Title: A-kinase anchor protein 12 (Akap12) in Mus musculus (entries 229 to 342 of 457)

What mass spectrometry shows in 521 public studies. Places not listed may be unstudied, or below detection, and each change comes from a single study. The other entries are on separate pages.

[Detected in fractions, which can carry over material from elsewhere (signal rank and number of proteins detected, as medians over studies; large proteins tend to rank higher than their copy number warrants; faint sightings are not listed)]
brain endothelial cells, culture medium | no. 300 of 2000 (1 study)
spinal cord, insoluble fraction | no. 440 of 3800 (1 study)
lung, soluble fraction | no. 310 of 1900 (1 study)
heart, membranes | no. 560 of 4900 (1 study)
cerebral cortex, synaptoneurosomes | no. 860 of 8600 (1 study)
dental epithelium, nucleus | no. 460 of 2000 (1 study)
embryonic stem cells, mitotic chromosomes | no. 580 of 3100 (1 study)
epiblast stem cells, chromatin | no. 670 of 4000 (1 study)
hippocampus, synaptosomes | no. 830 of 4800 (1 study)
dermal microvascular endothelial cells, extracellular vesicles | no. 710 of 3300 (1 study)
small intestinal epithelial cells, membranes | no. 1000 of 6400 (1 study)
gastrocnemius muscle, soluble fraction | no. 840 of 4300 (1 study)
brain and spinal cord, myelin | no. 920 of 4400 (1 study)
cerebral cortex, synaptosomes | no. 980 of 4800 (1 study)
frontal cortex, synaptosomes | no. 780 of 3000 (1 study)
gonadal white adipocytes, culture medium | no. 1300 of 6900 (1 study)
stem cells, chromatin | no. 1000 of 4300 (1 study)
heart left ventricle, soluble fraction | no. 1100 of 3800 (1 study)
mesothelial cells, cytosol | no. 1200 of 4200 (1 study)
kidney, nuclear extract | no. 1800 of 7200 (1 study)
C2C12 cells, cytoplasm | no. 1900 of 6900 (1 study)
striatum, synaptosomes | no. 2000 of 7800 (1 study)
brain microvessels, microvascular fragments | no. 2600 of 9100 (1 study)

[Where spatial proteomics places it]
endoplasmic reticulum (UniProt gives cytoplasm and cytoskeleton) | cortical neurons, primary neurons

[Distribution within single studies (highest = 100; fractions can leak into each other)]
podocytes 100, mesangial cells 95, glomerular endothelial cells 38
brain 100, kidney 35, liver 22
thymus 100, spleen 58, lung 15
tendon 100, muscle-tendon junction 31, skeletal muscle 28
cultured microglia 100, microglia 5
brain 100, kidney 54, liver 31
gonadal adipose tissue 100, subcutaneous white adipose tissue 93, lung 91, heart 49, down to bone marrow 11
sciatic nerve 100, dorsal root ganglion 47, dorsal spinal cord 26, paw skin 12
fractions of neural stem cells: cytosol 100, whole 83, nucleus 30

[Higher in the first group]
Eif4a1 knockout vs wild type — splenic B cells from Cd23-cre mice activated for 24 h on CD40L-expressing feeder cells with IL-4 — 1.8x (n=3)
TLR9 ligand added vs none, in wild-type B cells stimulated with anti-IgM and anti-CD40 — splenic CD23+ B cells from mice, purified and stimulated in vitro — 2x (n=4)
TLR9 ligand added vs none, in Rock1 knockout B cells stimulated with anti-IgM and anti-CD40 — splenic CD23+ B cells from mice, purified and stimulated in vitro — 2.1x (n=4)
anti-CD40 (40 h) vs naive — B cells purified from lymph nodes of adult C57BL/6 mice — 1.8x (n=3)
5 uM corticosterone (24 h) vs medium control — mouse brain endothelial bEnd.3 cells — 2x (n=5)
FOXO inhibitor vs none, both under mTOR inhibitor for 2 days — single pre-implantation mouse embryos — 1.6x (n=5)
FOXO inhibitor vs none, both under mTOR inhibitor for 5 days — single pre-implantation mouse embryos — 2.8x (n=4)
high-fat diet vs normal chow diet — interscapular brown adipose tissue of mice — 1.5x (n=4)
T-cadherin siRNA vs control siRNA — C2C12 mouse myotubes — 1.6x (n=4)
Acly shRNA knockdown vs control — mouse C3H10T1/2 cells — 1.5x (n=3)
DSS-induced colitis vs healthy control — colon of adult C57BL/6 mice — 1.6x (n=2)
treated vs untreated — distal colon of mice — 1.6x (n=8)
50 nM rapamycin (40 h) vs DMSO in Ctu1 knockout cells — mouse EPP2 pancreatic cancer cells with doxycycline-induced Cas9 — 1.6x (n=5)
50 nM rapamycin (40 h) vs DMSO in Elp3 knockout cells — mouse EPP2 pancreatic cancer cells with doxycycline-induced Cas9 — 2.4x (n=5)
high-fat diet-induced obesity vs chow-fed control — inguinal white adipose tissue of adult male C57BL/6J mice — 2.8x (n=5)
sepsis-associated acute kidney injury vs sepsis without kidney injury, both 24 h after LPS — kidney of adult male C57BL/6 mice — 4.3x (n=6)
ischemia-reperfusion injury vs sham, both on control diet — kidney of male mice — 2.4x (n=3)
ischemia-reperfusion injury vs sham, both on methionine-deprived diet — kidney of male mice — 1.7x (n=3)
liver-specific Uox knockout vs control — kidney of mice with hepatocyte-specific Uox deletion and control mice — 1.7x (n=6)
CGI-58 ASO vs control ASO, both on CDAHFD — liver of mice fed a choline-deficient, L-amino acid-defined, high-fat diet — 1.6x (n=6)
LPS vs saline control — lung of adult male C57BL/6 mice — 1.5x (n=3)
LPS plus insulin vs saline control — lung of adult male C57BL/6 mice — 1.8x (n=3)
lorlatinib vs DMSO — mouse lung tumor-derived cells expressing Eml4-Alk variant 3 — quantified only in V3 lorlatinib (n=4)
tirapazamine-resistant subline (kept in 5 µM tirapazamine) vs parental line — mouse MH22a hepatoma cells — 3.6x (n=3)
Tmed6 knockdown vs control — mouse MIN6 pancreatic beta-cells — 1.6x (n=4)
4F mini-oocytes (day 21) vs in vivo fully grown oocytes — oocyte-like cells (mini-oocytes) induced in culture from mouse embryonic stem cells vs fully grown oocytes collected from ovaries of mice — 1.6x (n=3)
8F mini-oocytes (day 21) vs in vivo fully grown oocytes — oocyte-like cells (mini-oocytes) induced in culture from mouse embryonic stem cells vs fully grown oocytes collected from ovaries of mice — 1.5x (n=3)
P0 vs E17 — neocortex lysate of CD-1 mice — 2.2x (n=3)
postnatal day 5 vs day 2 — oocytes isolated from mouse ovaries — 3.4x (n=6)
beta-cell Vps41 knockout vs floxed control — pancreatic islets of female mice — 2.9x (n=3)
AdipoR1 knockout vs wild type — neural retina of mice — quantified only in AdipoR1 KO retina (n=6)
Rho P23H/WT retinitis pigmentosa model vs wild type — retinas of adult C57BL/6J mice — 1.6x (n=8)
rd10 retinal degeneration vs wild type, both dark-reared — retina of dark-reared C57BL/6J mice at about postnatal day 37 — 1.7x (n=4)
rd10 retinal degeneration vs wild type — retinas of young adult C57BL/6J mice raised in the dark until P28 then in cyclic light — 3.5x (n=6)
early diplotene vs late pachytene spermatocytes — sorted male germ cells from mouse testis — 1.6x (n=3)
smooth muscle-specific LRP1 knockout vs wild type — superior mesenteric artery of 14-week-old mice — 2.3x (n=4)
embryonic day 13.5 vs embryonic day 12.5 — laser-capture microdissected tail tendon bundles of C57BL/6 mouse embryos — 11x (n=3)
embryonic day 14.0 vs embryonic day 12.5 — laser-capture microdissected tail tendon bundles of C57BL/6 mouse embryos — 9.8x (n=3)
embryonic day 14.5 vs embryonic day 12.5 — laser-capture microdissected tail tendon bundles of C57BL/6 mouse embryos — 14x (n=3)

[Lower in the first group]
8-cell embryo vs 4-cell embryo — mouse oocytes and preimplantation embryos — 1.5x (n=3)
high-fat diet vs normal chow diet — aorta arch of adult male Ldlr-/- mice — 2.2x (n=5)
LPS + IL-4 stimulation vs naive — primary B cells from mouse lymph nodes, activated in culture — 2.3x (n=3)
blastocyst vs full-grown oocyte — blastocysts from C57BL/6J female x PWK/PhJ male mice, cultured in vitro from 8-cell embryos vs full-grown oocytes of C57BL/6J female mice — 1.9x (n=2)
CPT1 inhibitor vs none, both under mTOR inhibitor for 5 days — single pre-implantation mouse embryos — 1.6x (n=4)
leukemia with heterozygous mutant IL7R vs control pro/pre-B cells — sorted CD45-intermediate B220-intermediate IgM-negative pro- and pre-B cell precursors from bone marrow of mice — 1.6x (n=3)
4 weeks vs 1 week of age — brain of C57BL/6J mice — 1.9x (n=9)
Zbed6 knockout vs wild type — C2C12 mouse myoblast cells — 1.6x
Igf2 GGCT motif deletion vs wild type — C2C12 mouse myoblast cell lysates — 2.2x
CD3/CD28 activation for 24 h vs non-stimulated, empty vector — primary CD4+ T cells from mice transduced with an empty vector — 3.3x (n=4)
CD3/CD28 activation for 48 h vs non-stimulated, empty vector — primary CD4+ T cells from mice transduced with an empty vector — 3.2x (n=4)
ZNG1 mutant vs wild type, both with Beng50 — cultured mouse cells with mutant ZNG1 vs cultured mouse cells with wild-type ZNG1 — 2x (n=4)
CYLD-deficient vs wild-type, day 4 of reprogramming — mouse embryonic fibroblasts and early iPSC colonies during reprogramming with Yamanaka factors — 1.5x (n=3)
day 3 vs day 0 of reprogramming, wild-type — mouse embryonic fibroblasts and early iPSC colonies during reprogramming with Yamanaka factors — 2.8x (n=3)
day 3 vs day 0 of reprogramming, CYLD-deficient — mouse embryonic fibroblasts and early iPSC colonies during reprogramming with Yamanaka factors — 2.3x (n=3)
2iL to serum/LIF for 3 days vs 2iL — mouse E14Tg2a embryonic stem cells — 1.6x (n=3)
8 weeks high-fat diet vs 8 weeks regular chow — epididymal visceral white adipose tissue of mice — 7x (n=5)
4 weeks high-fat diet then 4 weeks chow vs 8 weeks regular chow — epididymal visceral white adipose tissue of mice — 7.3x (n=5)
cyclopiazonic acid (36 h) vs untreated — cranial motor neurons induced from mouse embryonic stem cells — 1.6x (n=2)
120 h vs 0 h — mouse embryonic stem cell-derived gastruloids — 2.5x (n=3)
48 h vs 0 h — mouse embryonic stem cell-derived gastruloids — 1.5x (n=3)
72 h vs 0 h — mouse embryonic stem cell-derived gastruloids — 2.6x (n=3)
96 h vs 0 h — mouse embryonic stem cell-derived gastruloids — 3.1x (n=3)
medium from Atg7 knockout adipocytes vs medium from wild type adipocytes, both on high-fat diet — medium conditioned for 24 h by gonadal white adipose tissue adipocytes from high-fat-diet-fed mice — 1.7x (n=4)
6-AN/Cys@ZIF-8 (24 h) vs untreated — mouse Hepa1-6 hepatoma cells — 1.8x (n=4)
Kras G12D induction (doxycycline 24 h) vs uninduced — RNA-crosslinked protein interface fraction (OOPS) of mouse iKras pancreatic ductal adenocarcinoma cells — 1.5x (n=6)
4 weeks vs 1 week of age — kidney of C57BL/6J mice — 3.8x (n=10)
postnatal day 1 vs embryonic day 15.5, wild type — whole lenses of postnatal day 1 C57BL/6J mice vs whole lenses of embryonic day 15.5 C57BL/6J mice — 1.4x (n=3)
bleomycin-induced fibrosis at day 28 vs healthy day 0 — lung tissue of mice — 1.6x (n=4)
bleomycin vs saline, in Vcan heterozygous mice — lung tissue of mice — 2.8x (n=3)
bleomycin (21 days) vs PBS, in wild type — lung of adult C57BL/6J mice — 1.4x (n=3)
postnatal day 15 vs day 10 — oocytes isolated from mouse ovaries — 2x (n=6)

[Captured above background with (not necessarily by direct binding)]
FZD4-BioID pull-down vs GFP-BioID pull-down — streptavidin pull-downs of V5-FZD4-BioID from mouse bEnd.3 brain endothelial cells vs streptavidin pull-downs of GFP-BioID from mouse bEnd.3 brain endothelial cells — 2.7x (n=2)
TH-Cre;Rosa26-TurboID biotinylated-protein pull-down vs wild-type without TurboID — streptavidin pull-downs from brainstem of adult mice — 4.3x (n=3)
TUBA4A pull-down vs GFP alone — affinity pull-downs from cultured mouse cells — 2.6x (n=8)
Advillin-Cre TurboID vs Cre-negative control, both given biotin water — streptavidin pull-downs from plantar paw skin of adult mice fed biotin water — 15x (n=9)
Anxa1-Cre APEX2 pull-down vs Cre-negative control, Lrrk2 G2019S vehicle — streptavidin pull-downs of APEX2-biotinylated proteins from the striatum of adult mice with Anxa1-Cre-targeted dopamine axons — 8.6x (n=3)

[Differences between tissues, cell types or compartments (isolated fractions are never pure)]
cerebellum vs hippocampus, males — Mus musculus synaptic membranes — 5.4x higher (n=4)
cTECs vs mTECs — Mus musculus — 2.4x higher (n=3)
distal vs proximal colon epithelium — Mus musculus — 1.6x lower (n=4)
dorsal spinal cord vs dorsal root ganglia — Mus musculus — 1.8x lower (n=6)
BFP-positive vs reporter-negative cells — FACS-sorted cells from mouse embryonic stem cell-derived gastruloids — 1.9x higher (n=3)